Title: LOC107931438 Universal stress protein A-like protein, Gossypium hirsutum

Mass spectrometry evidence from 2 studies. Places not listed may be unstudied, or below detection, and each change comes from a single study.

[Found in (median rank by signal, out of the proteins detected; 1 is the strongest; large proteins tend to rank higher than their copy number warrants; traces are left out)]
* mature pollen	#180 of 4400 (1 study)
* pollen	#210 of 810 (1 study)
* pollen, binucleate microspore stage	#900 of 4500 (1 study)